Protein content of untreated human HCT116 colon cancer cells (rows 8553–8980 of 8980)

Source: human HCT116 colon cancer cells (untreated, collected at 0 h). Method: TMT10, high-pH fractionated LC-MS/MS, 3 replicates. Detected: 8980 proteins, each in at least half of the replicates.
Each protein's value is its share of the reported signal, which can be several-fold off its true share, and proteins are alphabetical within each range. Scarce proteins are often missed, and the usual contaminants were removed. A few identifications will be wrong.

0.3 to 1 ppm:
gene	protein
A0A0B4J2E5	
ABHD18	Protein ABHD18
ACVR2A	Activin receptor type-2A
ADGRL2	Adhesion G protein-coupled receptor L2
AEBP1	Adipocyte enhancer-binding protein 1
AGPAT4	1-acyl-sn-glycerol-3-phosphate acyltransferase delta
AKIP1	A-kinase-interacting protein 1
ALG14	UDP-N-acetylglucosamine transferase subunit ALG14
ALS2CL	ALS2 C-terminal-like protein
ANGPTL4	Angiopoietin-related protein 4
ANKRD13D	Ankyrin repeat domain-containing protein 13D
ANKRD49	Ankyrin repeat domain-containing protein 49
ANKS6	Ankyrin repeat and SAM domain-containing protein 6
ANO8	Anoctamin-8
APBB1	Amyloid beta precursor protein binding family B member 1
APOBEC3D	DNA dC->dU-editing enzyme APOBEC-3D
ARHGAP42	Rho GTPase-activating protein 42
ARHGEF10L	Rho guanine nucleotide exchange factor 10-like protein
ARHGEF4	Rho guanine nucleotide exchange factor 4
ARID3A	AT-rich interactive domain-containing protein 3A
ARID5B	AT-rich interactive domain-containing protein 5B
ARL4C	ADP-ribosylation factor-like protein 4C
ARMC7	Armadillo repeat-containing protein 7
ARSA	Arylsulfatase A
ARSL	Arylsulfatase L
ASB13	Ankyrin repeat and SOCS box protein 13
ASPHD2	Aspartate beta-hydroxylase domain-containing protein 2
ATG4D	Cysteine protease ATG4D
ATP8B2	Phospholipid-transporting ATPase ID
ATXN1	Ataxin-1
AZGP1	Zinc-alpha-2-glycoprotein
B4GALT4	Beta-1,4-galactosyltransferase 4
BFAR	Bifunctional apoptosis regulator
BGN	Biglycan
BNC2	Zinc finger protein basonuclin-2
BRF2	Transcription factor IIIB 50 kDa subunit
BTD	Biotinidase
C3orf33	Protein C3orf33
C6orf120	UPF0669 protein C6orf120
C9orf85	Uncharacterized protein C9orf85
CAMK1D	Calcium/calmodulin-dependent protein kinase type 1D
CBY1	Protein chibby homolog 1
CCSAP	Centriole, cilia and spindle-associated protein
CD99L2	CD99 antigen-like protein 2
CDK18	Cyclin-dependent kinase 18
CEP104	Centrosomal protein of 104 kDa
CEP295	Centrosomal protein of 295 kDa
CEP68	Centrosomal protein of 68 kDa
CEP85L	Centrosomal protein of 85 kDa-like
CERK	Ceramide kinase
CERS1	Ceramide synthase 1
CERS6	Ceramide synthase 6
CFAP410	Cilia- and flagella-associated protein 410
CGRRF1	Cell growth regulator with RING finger domain protein 1
CHCHD5	Coiled-coil-helix-coiled-coil-helix domain-containing protein 5
CHIC2	Cysteine-rich hydrophobic domain-containing protein 2
CHRNA5	Neuronal acetylcholine receptor subunit alpha-5
CIITA	MHC class II transactivator
CLDN12	Claudin-12
CLDN3	Claudin-3
CLGN	Calmegin
CLN3	Battenin
CREB3L2	Cyclic AMP-responsive element-binding protein 3-like protein 2
CRYBG2	Beta/gamma crystallin domain-containing protein 2
CTDNEP1	CTD nuclear envelope phosphatase 1
CTSK	Cathepsin K
CYB5D2	Neuferricin
DCAF5	DDB1- and CUL4-associated factor 5
DDIT4	DNA damage-inducible transcript 4 protein
DENND2D	DENN domain-containing protein 2D
DET1	DET1 homolog
DGCR2	Integral membrane protein DGCR2/IDD
DNAJB5	DnaJ homolog subfamily B member 5
DNAJB9	DnaJ homolog subfamily B member 9
DNASE1L1	Deoxyribonuclease-1-like 1
DONSON	Protein downstream neighbor of Son
DUSP14	Dual specificity protein phosphatase 14
E2F7	Transcription factor E2F7
EGR1	Early growth response protein 1
EID1	EP300-interacting inhibitor of differentiation 1
EID2	EP300-interacting inhibitor of differentiation 2
ELF3	ETS-related transcription factor Elf-3
EP400P1	Putative EP400-like protein
EPC1	Enhancer of polycomb homolog 1
EPHA4	Ephrin type-A receptor 4
ERCC6L2	DNA excision repair protein ERCC-6-like 2
ETAA1	Ewing's tumor-associated antigen 1
ETNK2	Ethanolamine kinase 2
ETV1	ETS translocation variant 1
EVA1B	Protein eva-1 homolog B
FAM110C	Protein FAM110C
FAM168B	Myelin-associated neurite-outgrowth inhibitor
FAM171A2	Protein FAM171A2
FAM216A	Protein FAM216A
FAM219A	Protein FAM219A
FAM53C	Protein FAM53C
FBN1	Fibrillin-1
FBRS	Fibrosin
FBXL8	F-box/LRR-repeat protein 8
FBXO44	F-box only protein 44
FGGY	FGGY carbohydrate kinase domain-containing protein
FHIP1A	FHF complex subunit HOOK-interacting protein 1A
FOSL2	Fos-related antigen 2
FOXD3	Forkhead box protein D3
FREM2	FRAS1-related extracellular matrix protein 2
FSTL3	Follistatin-related protein 3
GAS8	Dynein regulatory complex subunit 4
GATA2	Endothelial transcription factor GATA-2
GCNT1	Beta-1,3-galactosyl-O-glycosyl-glycoprotein beta-1,6-N-acetylglucosaminyltransferase
GGACT	Gamma-glutamylaminecyclotransferase
GJC1	Gap junction gamma-1 protein
GLI4	Zinc finger protein GLI4
GLIS3	Zinc finger protein GLIS3
GMCL1	Germ cell-less protein-like 1
GOLGA7B	Golgin subfamily A member 7B
GON7	EKC/KEOPS complex subunit GON7
GRAMD2B	GRAM domain-containing protein 2B
GREB1L	GREB1-like protein
GRTP1	Growth hormone-regulated TBC protein 1
GYPC	Glycophorin-C
HAGHL	Hydroxyacylglutathione hydrolase-like protein
HAPSTR1	HUWE1-associated protein modifying stress responses 1
HDAC10	Polyamine deacetylase HDAC10
HELQ	Helicase POLQ-like
HES1	Transcription factor HES-1
HIF1A	Hypoxia-inducible factor 1-alpha
HINFP	Histone H4 transcription factor
HIVEP2	Transcription factor HIVEP2
HOXA10	Homeobox protein Hox-A10
HOXB13	Homeobox protein Hox-B13
HOXB9	Homeobox protein Hox-B9
HOXC13/HOXA13	Homeobox protein Hox-C13
HOXC9	Homeobox protein Hox-C9
HPS4	BLOC-3 complex member HPS4
ID3	DNA-binding protein inhibitor ID-3
IER5	Immediate early response gene 5 protein
IFT43	Intraflagellar transport protein 43 homolog
IFT46	Intraflagellar transport protein 46 homolog
IL10RB	Interleukin-10 receptor subunit beta
IMUP	Immortalization up-regulated protein
IRAK2	Interleukin-1 receptor-associated kinase-like 2
ITGA7	Integrin alpha-7
ITM2B	Integral membrane protein 2B
JOSD2	Josephin-2
KAT6B	Histone acetyltransferase KAT6B
KCNK1	Potassium channel subfamily K member 1
KCTD1	BTB/POZ domain-containing protein KCTD1
KCTD17	BTB/POZ domain-containing protein KCTD17
KDM6B	Lysine-specific demethylase 6B
KIAA0232	Uncharacterized protein KIAA0232
KIAA0586	Protein TALPID3
KIF21B	Kinesin-like protein KIF21B
KIZ	Centrosomal protein kizuna
KLHL15	Kelch-like protein 15
KLHL25	Kelch-like protein 25
LATS2	Serine/threonine-protein kinase LATS2
LEPROT	Leptin receptor gene-related protein
LGALS7	Galectin-7
LHX1/LHX5	LIM/homeobox protein Lhx1
LIN52	Protein lin-52 homolog
LMBRD2	G-protein coupled receptor-associated protein LMBRD2
LMF1	Lipase maturation factor 1
LMO4	LIM domain transcription factor LMO4
LNX2	Ligand of Numb protein X 2
LRP10	Low-density lipoprotein receptor-related protein 10
LRP12	Low-density lipoprotein receptor-related protein 12
MAGEA12	Melanoma-associated antigen 12
MAGEA6	Melanoma-associated antigen 6
MANEAL	Glycoprotein endo-alpha-1,2-mannosidase-like protein
MAP3K21	Mitogen-activated protein kinase kinase kinase 21
MBLAC1	Metallo-beta-lactamase domain-containing protein 1
MBOAT2	Membrane-bound glycerophospholipid O-acyltransferase 2
MCM9	DNA helicase MCM9
MEGF8	Multiple epidermal growth factor-like domains protein 8
MEGF9	Multiple epidermal growth factor-like domains protein 9
MEIS3P1/MEIS2/MEIS3	Putative homeobox protein Meis3-like 1
METTL25	Probable methyltransferase-like protein 25
MEX3B	RNA-binding protein MEX3B
MIIP	Migration and invasion-inhibitory protein
MPND	MPN domain-containing protein
MR1	Major histocompatibility complex class I-related protein 1
MRAS	Ras-related protein M-Ras
MSLN	Mesothelin
MTRFR	Mitochondrial translation release factor in rescue
MYPOP	Myb-related transcription factor, partner of profilin
NAA11	N-alpha-acetyltransferase 11
NAT8L	N-acetylaspartate synthetase
NCKAP5L	Nck-associated protein 5-like
NDRG4	Protein NDRG4
NEXN	Nexilin
NHLRC3	NHL repeat-containing protein 3
NKX2-5	Homeobox protein Nkx-2.5
NLGN2	Neuroligin-2
NPHP3	Nephrocystin-3
NTM	Neurotrimin
OASL	2'-5'-oligoadenylate synthase-like protein
ODAD2	Outer dynein arm-docking complex subunit 2
ORAI1	Calcium release-activated calcium channel protein 1
OSER1	Oxidative stress-responsive serine-rich protein 1
PBLD	Phenazine biosynthesis-like domain-containing protein
PCDH7	Protocadherin-7
PCDHB2	Protocadherin beta-2
PCDHB5	Protocadherin beta-5
PCOLCE	Procollagen C-endopeptidase enhancer 1
PDE4A	3',5'-cyclic-AMP phosphodiesterase 4A
PDP2	[Pyruvate dehydrogenase [acetyl-transferring]]-phosphatase 2, mitochondrial
PEX10	Peroxisome biogenesis factor 10
PGGHG	Protein-glucosylgalactosylhydroxylysine glucosidase
PGLYRP2	N-acetylmuramoyl-L-alanine amidase
PIP5K1C	Phosphatidylinositol 4-phosphate 5-kinase type-1 gamma
PJA1	E3 ubiquitin-protein ligase Praja-1
PLD6	Mitochondrial cardiolipin hydrolase
PLEKHG5	Pleckstrin homology domain-containing family G member 5
PLEKHH2	Pleckstrin homology domain-containing family H member 2
PLXNA3	Plexin-A3
PMAIP1	Phorbol-12-myristate-13-acetate-induced protein 1
POLH	DNA polymerase eta
POLM	DNA-directed DNA/RNA polymerase mu
PPARD	Peroxisome proliferator-activated receptor delta
PPDPF	Pancreatic progenitor cell differentiation and proliferation factor
PPP1R13B	Apoptosis-stimulating of p53 protein 1
PPP2R3B	Serine/threonine-protein phosphatase 2A regulatory subunit B'' subunit beta
PRKCH	Protein kinase C eta type
PROS1	Vitamin K-dependent protein S
PROSER3	Proline and serine-rich protein 3
PRXL2C	Peroxiredoxin-like 2C
PTN	Pleiotrophin
PTPDC1	Protein tyrosine phosphatase domain-containing protein 1
PWWP2B	PWWP domain-containing protein 2B
RAB27B	Ras-related protein Rab-27B
RAD51D	DNA repair protein RAD51 homolog 4
RASSF2	Ras association domain-containing protein 2
RBM48	RNA-binding protein 48
REEP2	Receptor expression-enhancing protein 2
RELT	Tumor necrosis factor receptor superfamily member 19L
RETREG1	Reticulophagy regulator 1
RGPD8	RANBP2-like and GRIP domain-containing protein 8
RHBDD1	Rhomboid-related protein 4
RNF130	E3 ubiquitin-protein ligase RNF130
RNF170	E3 ubiquitin-protein ligase RNF170
RPUSD1	RNA pseudouridylate synthase domain-containing protein 1
RUNX2	Runt-related transcription factor 2
SAMD12	Sterile alpha motif domain-containing protein 12
SART3	
SAT2	Thialysine N-epsilon-acetyltransferase
SERAC1	Protein SERAC1
SERPINI1	Neuroserpin
SESN1	Sestrin-1
SFXN5	Sideroflexin-5
SH3BP2	SH3 domain-binding protein 2
SHISA4	Protein shisa-4
SLC12A8	Solute carrier family 12 member 8
SLC18B1	MFS-type transporter SLC18B1
SLC19A2	Thiamine transporter 1
SLC25A14	Brain mitochondrial carrier protein 1
SLC25A38	Mitochondrial glycine transporter
SLC35A5	UDP-sugar transporter protein SLC35A5
SLC9A8	Sodium/hydrogen exchanger 8
SLIT2	Slit homolog 2 protein
SNTA1	Alpha-1-syntrophin
SOS2	Son of sevenless homolog 2
SOX11/SOX4	Transcription factor SOX-11
SOX2	Transcription factor SOX-2
SPHK2	Sphingosine kinase 2
SPRY1	Protein sprouty homolog 1
SPSB3	SPRY domain-containing SOCS box protein 3
SREBF2	Sterol regulatory element-binding protein 2
STARD4	StAR-related lipid transfer protein 4
STOML1	Stomatin-like protein 1
SWSAP1	ATPase SWSAP1
SYT7	Synaptotagmin-7
TBC1D16	TBC1 domain family member 16
TBC1D25	TBC1 domain family member 25
TBC1D9	TBC1 domain family member 9
TEC	Tyrosine-protein kinase Tec
TENT5A	Terminal nucleotidyltransferase 5A
TFAP2A	Transcription factor AP-2-alpha
TGIF2	Homeobox protein TGIF2
TIGD5	Tigger transposable element-derived protein 5
TMCC3	Transmembrane and coiled-coil domain protein 3
TMEM104	Transmembrane protein 104
TMEM179B	Transmembrane protein 179B
TMEM183A/TMEM183BP	Transmembrane protein 183A
TMEM222	Transmembrane protein 222
TMEM231	Transmembrane protein 231
TMEM248	Transmembrane protein 248
TMEM98	Transmembrane protein 98
TNFAIP3	Tumor necrosis factor alpha-induced protein 3
TPK1	Thiamine pyrophosphokinase 1
TPRA1	Transmembrane protein adipocyte-associated 1
TRIB3	Tribbles homolog 3
TUSC1	Tumor suppressor candidate gene 1 protein
UBE2W	Ubiquitin-conjugating enzyme E2 W
UBL3	Ubiquitin-like protein 3
UFSP1	Ufm1-specific protease 1
UPF3A	Regulator of nonsense transcripts 3A
USP12	Ubiquitin carboxyl-terminal hydrolase 12
VWA1	von Willebrand factor A domain-containing protein 1
XK	Endoplasmic reticulum membrane adapter protein XK
ZBTB44	Zinc finger and BTB domain-containing protein 44
ZC3H12A	Endoribonuclease ZC3H12A
ZC4H2	Zinc finger C4H2 domain-containing protein
ZDHHC21	Palmitoyltransferase ZDHHC21
ZDHHC8	Palmitoyltransferase ZDHHC8
ZFYVE28	Lateral signaling target protein 2 homolog
ZMAT3	Zinc finger matrin-type protein 3
ZMYND19	Zinc finger MYND domain-containing protein 19
ZNF101	Zinc finger protein 101
ZNF12	Zinc finger protein 12
ZNF142	Zinc finger protein 142
ZNF184	Zinc finger protein 184
ZNF200	Zinc finger protein 200
ZNF276	Zinc finger protein 276
ZNF302	Zinc finger protein 302
ZNF414	Zinc finger protein 414
ZNF417	Zinc finger protein 417
ZNF446	Zinc finger protein 446
ZNF483	Zinc finger protein 483
ZNF518A	Zinc finger protein 518A
ZNF544	Zinc finger protein 544
ZNF627	Zinc finger protein 627
ZNF691	Zinc finger protein 691
ZNF799/ZNF443	Zinc finger protein 799
ZNF823	Zinc finger protein 823
ZNRF1	E3 ubiquitin-protein ligase ZNRF1
ZSCAN25	Zinc finger and SCAN domain-containing protein 25

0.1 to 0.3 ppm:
gene_name	name
ADAMTS1	A disintegrin and metalloproteinase with thrombospondin motifs 1
ADCK1	AarF domain-containing protein kinase 1
ADSS1	Adenylosuccinate synthetase isozyme 1
AKAP7	A-kinase anchor protein 7 isoform gamma
ALPK1	Alpha-protein kinase 1
ARSK	Arylsulfatase K
ASB8	Ankyrin repeat and SOCS box protein 8
BICRAL	BRD4-interacting chromatin-remodeling complex-associated protein-like
BTBD3	BTB/POZ domain-containing protein 3
C2orf42	Uncharacterized protein C2orf42
CAPRIN2	Caprin-2
CBARP	Voltage-dependent calcium channel beta subunit-associated regulatory protein
CCND3	G1/S-specific cyclin-D3
CCSER1	Serine-rich coiled-coil domain-containing protein 1
CEP170P1	Cep170-like protein
CEP72	Centrosomal protein of 72 kDa
CES2	Cocaine esterase
CNK3/IPCEF1/CNKSR3/CNKSR2	CNK3/IPCEF1 fusion protein
CYP27B1	25-hydroxyvitamin D-1 alpha hydroxylase, mitochondrial
DAZAP2	DAZ-associated protein 2
DENND1B	DENN domain-containing protein 1B
DPYSL4	Dihydropyrimidinase-related protein 4
ELAPOR2	Endosome/lysosome-associated apoptosis and autophagy regulator family member 2
ENDOV	Endonuclease V
EPHB1	Ephrin type-B receptor 1
FAM3A	Protein FAM3A
FGF1	Fibroblast growth factor 1
FLI1	Friend leukemia integration 1 transcription factor
FOXC2	Forkhead box protein C2
FSD1L	FSD1-like protein
GAB1	GRB2-associated-binding protein 1
GCHFR	GTP cyclohydrolase 1 feedback regulatory protein
GJB1	Gap junction beta-1 protein
HIVEP3	Transcription factor HIVEP3
HOXA5/HOXB5	Homeobox protein Hox-A5
HYCC2	Hyccin 2
IER2	Immediate early response gene 2 protein
IFFO2	Intermediate filament family orphan 2
KIAA1549L	UPF0606 protein KIAA1549L
KLF12	Krueppel-like factor 12
LONRF2	LON peptidase N-terminal domain and RING finger protein 2
LPL	Lipoprotein lipase
LRRC58	Leucine-rich repeat-containing protein 58
LYPD3	Ly6/PLAUR domain-containing protein 3
MARK4	MAP/microtubule affinity-regulating kinase 4
MKNK2	MAP kinase-interacting serine/threonine-protein kinase 2
NLGN4X/NLGN4Y	Neuroligin-4, X-linked
NXF2/NXF5	Nuclear RNA export factor 2
ODAD4	Outer dynein arm-docking complex subunit 4
OPHN1	Oligophrenin-1
PACRGL	PACRG-like protein
PAQR3	Progestin and adipoQ receptor family member 3
PCDHA6/PCDHA5/PCDHA7/…	Protocadherin alpha-6
PDE4D	3',5'-cyclic-AMP phosphodiesterase 4D
PEG10	Retrotransposon-derived protein PEG10
PELI1	E3 ubiquitin-protein ligase pellino homolog 1
PLEKHA4	Pleckstrin homology domain-containing family A member 4
PRKX	cAMP-dependent protein kinase catalytic subunit PRKX
PRRG1	Transmembrane gamma-carboxyglutamic acid protein 1
PRSS12	Neurotrypsin
RGS12	Regulator of G-protein signaling 12
RUBCN	Run domain Beclin-1-interacting and cysteine-rich domain-containing protein
SBNO2	Protein strawberry notch homolog 2
SH3RF3	E3 ubiquitin-protein ligase SH3RF3
SH3TC2	SH3 domain and tetratricopeptide repeat-containing protein 2
SKAP2	Src kinase-associated phosphoprotein 2
SLC22A5	Organic cation/carnitine transporter 2
SMOX	Spermine oxidase
SMURF1	E3 ubiquitin-protein ligase SMURF1
TET3	Methylcytosine dioxygenase TET3
TFCP2L1	Transcription factor CP2-like protein 1
TMEM106C	Transmembrane protein 106C
TMEM129	E3 ubiquitin-protein ligase TM129
TMEM134	Transmembrane protein 134
TMEM184B	Transmembrane protein 184B
TMEM39B	Transmembrane protein 39B
TMOD1	Tropomodulin-1
TNFRSF10D	Tumor necrosis factor receptor superfamily member 10D
TNFRSF19	Tumor necrosis factor receptor superfamily member 19
TRAK1	Trafficking kinesin-binding protein 1
ULK1	Serine/threonine-protein kinase ULK1
UNC5B	Netrin receptor UNC5B
USP27X	Ubiquitin carboxyl-terminal hydrolase 27
UST	Uronyl 2-sulfotransferase
VCPKMT	Protein N-lysine methyltransferase METTL21D
WDR5B	WD repeat-containing protein 5B
WNT5B	Protein Wnt-5b
XRCC2	DNA repair protein XRCC2
YAF2	YY1-associated factor 2
ZNF239	Zinc finger protein 239
ZNF460	Zinc finger protein 460
ZSCAN29	Zinc finger and SCAN domain-containing protein 29
ZSWIM6	Zinc finger SWIM domain-containing protein 6

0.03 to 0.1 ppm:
gene_name	description
DENND3	DENN domain-containing protein 3
ELL2	RNA polymerase II elongation factor ELL2
FAM174A	Membrane protein FAM174A
MTERF2	Transcription termination factor 2, mitochondrial
NAIF1	Nuclear apoptosis-inducing factor 1
NRSN2	Neurensin-2
PLEKHG1	Pleckstrin homology domain-containing family G member 1
PLEKHM3	Pleckstrin homology domain-containing family M member 3
REXO5	RNA exonuclease 5